## Proteins captured by a C8-linked quercetin probe from Rudbeckia hirta petal microsomes without periodate [1-150 of 301]

This experiment tests what a biotinylated quercetin probe (Q8) pulls down from Rudbeckia hirta petal microsomes when the oxidant is left out. Without periodate the probe should bind proteins mainly non-covalently. Some covalent capture can still occur because polyphenols autoxidise in air. The probe samples are compared with probe-free controls handled the same way.

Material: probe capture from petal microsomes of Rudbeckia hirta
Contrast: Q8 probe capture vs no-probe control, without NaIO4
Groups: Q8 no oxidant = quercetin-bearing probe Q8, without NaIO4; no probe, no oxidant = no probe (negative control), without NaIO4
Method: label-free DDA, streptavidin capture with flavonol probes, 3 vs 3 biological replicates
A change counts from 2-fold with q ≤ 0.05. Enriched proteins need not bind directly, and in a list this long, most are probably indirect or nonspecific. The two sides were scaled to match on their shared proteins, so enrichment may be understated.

Of 641 proteins tested, 301 were enriched.

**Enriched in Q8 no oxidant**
CATA3, Catalase [Q9M503]: 110×, 3/3 agree, q=3e-06
PSBO, Putative oxygen-evolving enhancer protein 1 protein [A0A251TXD6]: 81×, 3/3 agree, q=3e-06
HannXRQ_Chr15g0468281, Putative transducin/WD40 repeat-like superfamily protein [A0A251S5G8]: 73×, 3/3 agree, q=1e-06
HannXRQ_Chr11g0329391, Putative acetoacetyl-CoA thiolase 2 [A0A251T8W6]: 64×, 3/3 agree, q=1e-06
HannXRQ_Chr11g0330251, Catechol oxidase [A0A251T9H9]: 61×, 3/3 agree, q=5e-06
ATTIC110, Putative translocon at the inner envelope membrane of chloroplasts [A0A251U6H0]: 61×, 3/3 agree, q=1e-05
HannXRQ_Chr08g0221871, Clathrin heavy chain [A0A251U5B3]: 49×, 3/3 agree, q=9e-06
ACX1, Acyl-coenzyme A oxidase [A0A251RWE9]: 33×, 3/3 agree, q=6e-05
HannXRQ_Chr13g0421951, Malate dehydrogenase [A0A251SX18]: 33×, 3/3 agree, q=5e-06
HannXRQ_Chr03g0082951, Putative myosin heavy chain-related protein [A0A251VA59]: 22×, 3/3 agree, q=1e-05
HannXRQ_Chr08g0224741, Putative EF-hand domain pair [A0A251U735]: 21×, 3/3 agree, q=4e-06
HOG1, Adenosylhomocysteinase [A0A251VRQ7]: 20×, 3/3 agree, q=3e-05
RPN1A, 26S proteasome non-ATPase regulatory subunit 2 homolog [A0A251RMR4]: 20×, 3/3 agree, q=1e-05
HannXRQ_Chr17g0534831, Nucleoside diphosphate kinase [A0A251RKY6]: 20×, 3/3 agree, q=1e-05
PSAF, Putative photosystem I reaction center subunit III protein [A0A251RTH3]: 20×, 3/3 agree, q=2e-06
PKT3, Putative peroxisomal 3-ketoacyl-CoA thiolase 3 [A0A251VJB1]: 19×, 3/3 agree, q=0.003
PDIA6, Uncharacterized protein [A0A251TLM9]: 19×, 3/3 agree, q=1e-05
ALAAT2, Putative alanine aminotransferase 2 [A0A251T0P6]: 19×, 3/3 agree, q=6e-05
CRT3, Calreticulin [A0A251UEW6]: 18×, 3/3 agree, q=1e-06
HannXRQ_Chr11g0326521, Chlorophyll a-b binding protein, chloroplastic [A0A251T8X7]: 18×, 3/3 agree, q=4e-05
G3PA, Glyceraldehyde-3-phosphate dehydrogenase [A0A251RRT4]: 16×, 3/3 agree, q=3e-06
SHD, Putative chaperone protein htpG family protein [A0A251SNA8]: 16×, 3/3 agree, q=1e-06
DET3, V-type proton ATPase subunit C [A0A251S2T6]: 15×, 3/3 agree, q=0.0003
HannXRQ_Chr13g0401161, Protein RETICULATA-related protein [A0A251SS69]: 15×, 3/3 agree, q=3e-05
HannXRQ_Chr17g0563041, Ribulose bisphosphate carboxylase small chain [A0A251RTC9]: 15×, 3/3 agree, q=5e-06
HEMB1, Delta-aminolevulinic acid dehydratase [A0A251RS68]: 14×, 3/3 agree, q=3e-05
cbbL, Ribulose bisphosphate carboxylase large chain [A0A1Y3BUS3]: 14×, 3/3 agree, q=1e-05
HannXRQ_Chr05g0136751, Xylose isomerase [A0A251UQ28]: 14×, 3/3 agree, q=2e-05
HannXRQ_Chr08g0207371, Glyceraldehyde-3-phosphate dehydrogenase [A0A251U0Y5]: 13×, 3/3 agree, q=0.005
MT-1, MPBQ/MSBQ methyltransferase 1 [Q2XV89]: 12×, 3/3 agree, q=2e-05
RS21, 40S ribosomal protein S21 [A0A251VDV2]: 12×, 3/3 agree, q=3e-05
EBP1, Putative ERBB-3 BINDING PROTEIN 1 [A0A251UJZ0]: 11×, 3/3 agree, q=0.0006
PDI23, protein disulfide-isomerase [A0A251SEK7]: 11×, 3/3 agree, q=7e-06
LHCA3, Chlorophyll a-b binding protein, chloroplastic [A0A251SCB2]: 11×, 3/3 agree, q=0.0006
HannXRQ_Chr04g0106111, Putative polyketide synthase, type III, Thiolase-like protein [A0A251UXZ3]: 11×, 3/3 agree, q=2e-05
HannXRQ_Chr07g0198041, Putative carrier protein [A0A251UDC8]: 10×, 3/3 agree, q=0.009
petA, Cytochrome f [A0A172W411]: 10×, 3/3 agree, q=2e-05
FDH, 3-ketoacyl-CoA synthase [A0A251TWL9]: 10×, 3/3 agree, q=5e-06
SC24B, Putative Sec24-like transport protein [A0A251UI92]: 9.8×, 3/3 agree, q=3e-05
ATPDIL1-4, Putative PDI-like 1-4 [A0A251VMJ9]: 9.7×, 3/3 agree, q=1e-05
HannXRQ_Chr02g0050791, GTP-binding nuclear protein [A0A251VHX8]: 9.2×, 3/3 agree, q=5e-05
PLSP1, Putative plastidic type i signal peptidase 1 [A0A251TRP9]: 9×, 3/3 agree, q=0.0005
HannXRQ_Chr07g0185591, Adenosylhomocysteinase [A0A251U8U5]: 8.9×, 3/3 agree, q=0.0005
HannXRQ_Chr14g0430631, Putative transducin/WD40 repeat-like superfamily protein [A0A251SE05]: 8.8×, 3/3 agree, q=1e-05
VATB1, Vacuolar proton pump subunit B [A0A251T837]: 8.8×, 3/3 agree, q=0.0002
PRXR1, Peroxidase [A0A251UL54]: 8.6×, 3/3 agree, q=3e-05
HannXRQ_Chr14g0460711, Putative nucleic acid-binding, OB-fold-like protein [A0A251SNE0]: 8.3×, 3/3 agree, q=1e-05
HannXRQ_Chr11g0352961, Putative eukaryotic aspartyl protease family protein [A0A251TFN1]: 8×, 3/3 agree, q=6e-05
G3PB, Glyceraldehyde-3-phosphate dehydrogenase [A0A251UPZ5]: 7.5×, 3/3 agree, q=8e-05
ANNAT5, Annexin [A0A251VJK1]: 7.4×, 3/3 agree, q=0.0002
MDHG, Malate dehydrogenase [A0A251SLN4]: 7.4×, 3/3 agree, q=0.05
HannXRQ_Chr17g0538701, Myosin heavy chain-related protein [A0A251RLZ4]: 7.2×, 3/3 agree, q=0.0002
AGO4, Putative argonaute family protein [A0A251SLC0]: 7.2×, 3/3 agree, q=0.005
ALDOA, Fructose-bisphosphate aldolase A [P00883] from Oryctolagus cuniculus: 7×, 3/3 agree, q=0.04
LOS1, Putative ribosomal protein S5/Elongation factor G/III/V family protein [A0A251T9L1]: 6.9×, 3/3 agree, q=1e-05
HannXRQ_Chr06g0178531, Putative transducin family protein / WD-40 repeat family protein [A0A251UJP9]: 6.7×, 3/3 agree, q=0.03
HannXRQ_Chr03g0071281, Putative glutamyl/glutaminyl-tRNA synthetase, class Ic [A0A251V6Z5]: 6.6×, 3/3 agree, q=5e-05
PFPA, Pyrophosphate--fructose 6-phosphate 1-phosphotransferase subunit alpha [A0A251RZ00]: 6.4×, 3/3 agree, q=0.0001
SMT1, Methyltransferase [A0A251RT49]: 6.4×, 3/3 agree, q=0.0001
HannXRQ_Chr01g0024071, Ribosomal protein [A0A251SKC6]: 6.2×, 3/3 agree, q=0.0002
CHLP, Putative geranylgeranyl diphosphate reductase protein [A0A251US85]: 6.2×, 3/3 agree, q=6e-06
MVA1, 3-hydroxy-3-methylglutaryl coenzyme A synthase [A0A251VID0]: 6.1×, 3/3 agree, q=0.0001
PRS4, Putative 26S protease regulatory subunit 4 [A0A251VNB4]: 6.1×, 3/3 agree, q=0.0001
ARS27A, 40S ribosomal protein S27 [A0A251U1Q6]: 6.1×, 3/3 agree, q=0.05
ASPRX, Putative aspartic proteinase [A0A251SHZ3]: 6×, 3/3 agree, q=0.0009
HannXRQ_Chr02g0058711, Dihydrolipoamide acetyltransferase component of pyruvate dehydrogenase complex [A0A251VLL2]: 6×, 3/3 agree, q=0.01
HannXRQ_Chr03g0093391, Putative dynamin central domain-containing protein [A0A251VEG1]: 5.9×, 3/3 agree, q=0.001
SHM4, Serine hydroxymethyltransferase [A0A251SFI7]: 5.9×, 3/3 agree, q=0.0001
GAUT7, Hexosyltransferase [A0A251S4K2]: 5.9×, 3/3 agree, q=0.0002
HannXRQ_Chr03g0083261, Putative NAD(P)-binding Rossmann-fold superfamily protein [A0A251VBU9]: 5.9×, 3/3 agree, q=4e-05
ACX4, Putative acyl-CoA oxidase 4 [A0A251T9X3]: 5.8×, 3/3 agree, q=0.0008
LUT2, Putative lycopene beta/epsilon cyclase protein [A0A251V369]: 5.7×, 3/3 agree, q=2e-05
AGO1A, Uncharacterized protein [A0A251RUP6]: 5.7×, 3/3 agree, q=0.0002
TPLATE, Putative ARM repeat superfamily protein [A0A251SJB9]: 5.7×, 3/3 agree, q=6e-05
HannXRQ_Chr01g0020181, Putative ribosomal protein L22/L17 [A0A1Y3BUU3]: 5.7×, 3/3 agree, q=6e-05

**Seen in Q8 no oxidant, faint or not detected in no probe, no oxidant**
ADK2, Putative adenosine kinase 2 [A0A251SPK4]: 3/3 replicates
PDI, Protein disulfide-isomerase [A0A251S684]: 3/3 replicates
GAPN, Putative NADP-dependent glyceraldehyde-3-phosphate dehydrogenase [A0A251V667]: 3/3 replicates
HannXRQ_Chr13g0401211, V-type proton ATPase subunit H [A0A251SSU7]: 3/3 replicates
P2SAF, Putative photosystem II stability/assembly factor [A0A251RNK1]: 3/3 replicates
HannXRQ_Chr10g0306901, Uncharacterized domain, di-copper centre [A0A251TN65]: 3/3 replicates
HannXRQ_Chr04g0109151, Peptidyl-prolyl cis-trans isomerase [A0A251V0W7]: 3/3 replicates
HannXRQ_Chr16g0509611, Ferritin [A0A251RY06]: 3/3 replicates
HannXRQ_Chr02g0049421, Putative NAD(P)-binding Rossmann-fold superfamily protein [A0A251VGJ8]: 3/3 replicates
FENR1, Ferredoxin--NADP reductase, chloroplastic [A0A251S450]: 3/3 replicates
TTN8, Structural maintenance of chromosomes protein [A0A251VEN5]: 3/3 replicates
HannXRQ_Chr14g0432581, Fructose-bisphosphate aldolase [A0A251SFD5]: 3/3 replicates
HannXRQ_Chr12g0380511, Putative thioredoxin-like fold, Thioredoxin domain protein [A0A251T4I9]: 3/3 replicates
HannXRQ_Chr11g0330211, Catechol oxidase [A0A251T8E6]: 3/3 replicates
HannXRQ_Chr02g0035541, Putative photosystem II PsbO, manganese-stabilising [A0A251VE51]: 3/3 replicates
HOT5, S-(hydroxymethyl)glutathione dehydrogenase [A0A251UXN7]: 3/3 replicates
HannXRQ_Chr05g0146041, Putative citrate synthase [A0A251UPH3]: 3/3 replicates
RHD3, Protein ROOT HAIR DEFECTIVE 3 homolog [A0A251U1M3]: 3/3 replicates
HannXRQ_Chr14g0437201, Putative cleavage and polyadenylation specificity factor (CPSF) A subunit protein [A0A251SFP5]: 3/3 replicates
HannXRQ_Chr10g0298981, Peptidyl-prolyl cis-trans isomerase [A0A251TN81]: 3/3 replicates
HannXRQ_Chr12g0356351, NADH-cytochrome b5 reductase [A0A251SYF1]: 3/3 replicates
HannXRQ_Chr14g0427441, Putative catalase immune-responsive domain-containing protein [A0A251SD56]: 3/3 replicates
HannXRQ_Chr12g0383151, Putative peptidase M24, methionine aminopeptidase [A0A251T580]: 3/3 replicates
HannXRQ_Chr09g0272941, Glyceraldehyde-3-phosphate dehydrogenase [A0A251U0S0]: 3/3 replicates
HannXRQ_Chr17g0567101, Fructose-bisphosphate aldolase [A0A251RVM7]: 3/3 replicates
HannXRQ_Chr01g0027621, Putative ATPase, AAA-type, CDC48 protein [A0A251VSY9]: 3/3 replicates
HannXRQ_Chr01g0007781, Protein RETICULATA-related protein [A0A251VLI5]: 3/3 replicates
SMT2, Methyltransferase [A0A251RMW4]: 3/3 replicates
TLP40, Putative peptidyl-prolyl cis-trans isomerase protein [A0A251RQT3]: 3/3 replicates
ACX3, Acyl-coenzyme A oxidase [A0A251RV50]: 3/3 replicates
ALDH11A3, Putative aldehyde dehydrogenase 11A3 [A0A251VAN6]: 3/3 replicates
ATPDIL1-5, Putative PDI-like 1-5 [A0A251RVQ9]: 3/3 replicates
NCPR, NADPH--cytochrome P450 reductase [A0A251TWD5]: 3/3 replicates
HannXRQ_Chr14g0448551, Glycine-rich protein [A0A251SK99]: 3/3 replicates
SUS2, Putative re-mRNA-processing-splicing factor 8A [A0A251UV35]: 3/3 replicates
EIF3B, Eukaryotic translation initiation factor 3 subunit B [A0A251TBB2]: 3/3 replicates
PALY, Phenylalanine ammonia-lyase [A0A251VH89]: 3/3 replicates
HannXRQ_Chr11g0350361, Putative ATPase, AAA-type, core [A0A251TDI1]: 3/3 replicates
HannXRQ_Chr17g0534251, Putative alpha/Beta hydrolase fold protein [A0A251RLA0]: 3/3 replicates
HannXRQ_Chr02g0037091, Putative D-aminoacid aminotransferase-like PLP-dependent enzymes superfamily protein [A0A251VDG5]: 3/3 replicates
TL29, Putative thylakoid lumenal 29 kDa protein [A0A251UTH3]: 3/3 replicates
TCTP, Putative translationally-controlled tumor protein [A0A251RLY7]: 3/3 replicates
CYSK, Cysteine synthase [A0A251TIU9]: 3/3 replicates
GAD, Glutamate decarboxylase [A0A251UD22]: 3/3 replicates
HannXRQ_Chr14g0449481, Putative rho-associated protein kinase 1/2 [A0A251SJN2]: 3/3 replicates
GLNA2, Glutamine synthetase [A0A251SZB9]: 3/3 replicates
HannXRQ_Chr03g0092631, Putative bifunctional polymyxin resistance protein, ArnA [A0A251SXU2]: 3/3 replicates
HannXRQ_Chr11g0342691, Putative class II aminoacyl-tRNA and biotin synthetases superfamily protein [A0A251TEY7]: 3/3 replicates
HannXRQ_Chr17g0541391, Putative heat shock protein 70 (Hsp 70) family protein [A0A251RP30]: 3/3 replicates
DPE2, Putative disproportionating enzyme 2 [A0A251UI25]: 3/3 replicates
HannXRQ_Chr13g0417481, Putative major sperm protein (MSP) domain, Vesicle-associated membrane-protein-associated protein [A0A251SX35]: 3/3 replicates
RudF6H_K8_for_neu_pYES: 3/3 replicates
M2OM, Putative mitochondrial 2-oxoglutarate/malate carrier protein [A0A251SGK4]: 3/3 replicates
GPAT2, Phospholipid/glycerol acyltransferase [E6Y2H3]: 3/3 replicates
HannXRQ_Chr11g0342191, Diphosphomevalonate decarboxylase [A0A251TBE0]: 3/3 replicates
ECHIA, Putative enoyl-CoA hydratase/isomerase A [A0A251TEB1]: 3/3 replicates
FBA1, Fructose-bisphosphate aldolase [A0A251SVS3]: 3/3 replicates
CHR17, Putative chromatin remodeling factor17 [A0A251V8H6]: 3/3 replicates
HannXRQ_Chr17g0564001, Obg-like ATPase 1 [A0A251RTQ8]: 3/3 replicates
HannXRQ_Chr04g0125521, NADH-cytochrome b5 reductase [A0A251V366]: 3/3 replicates
CB23, Chlorophyll a-b binding protein, chloroplastic [A0A251V9V2]: 3/3 replicates
HannXRQ_Chr02g0056551, Putative lipoxygenase [A0A251VIE6]: 3/3 replicates
HannXRQ_Chr06g0178471, Protein kinase domain-containing protein [A0A251UJZ4]: 3/3 replicates
HannXRQ_Chr16g0529811, Transmembrane protein [A0A251S369]: 3/3 replicates
HannXRQ_Chr06g0181541, Putative recF/RecN/SMC [A0A251UJ55]: 3/3 replicates
HannXRQ_Chr12g0362361, Pyruvate dehydrogenase E1 component subunit beta [A0A251T011]: 3/3 replicates
HannXRQ_Chr06g0167871, Putative alcohol dehydrogenase superfamily, zinc-type [A0A251UFH6]: 3/3 replicates
ATPDIL1-3, Protein disulfide-isomerase [A0A251UBV3]: 3/3 replicates
HannXRQ_Chr14g0444401, Putative alcohol dehydrogenase superfamily, zinc-type [A0A251SHK7]: 3/3 replicates
HannXRQ_Chr07g0197131, Putative cobalamin-independent methionine synthase [A0A251UD42]: 3/3 replicates
PDC1, Putative pyruvate decarboxylase 1 [A0A251SBK9]: 3/3 replicates
HannXRQ_Chr10g0311241, Putative tetratricopeptide repeat (TPR)-like superfamily protein [A0A251TNV4]: 3/3 replicates
ENO1, Putative enolase 1 [A0A251UJ14]: 3/3 replicates
HannXRQ_Chr08g0236271, Eukaryotic translation initiation factor 3 subunit L [A0A251U9B0]: 3/3 replicates
HannXRQ_Chr13g0410471, Glycine cleavage system P protein [A0A251SVC1]: 3/3 replicates

Catalase, an oxygen-evolving enhancer protein of photosystem II, and a WD40-repeat protein are the most enriched, alongside catechol oxidase and clathrin heavy chain. As with oxidative capture, many abundant chloroplast, peroxisomal and endoplasmic reticulum proteins are recovered, so binding is broad. Names are those of sunflower homologues.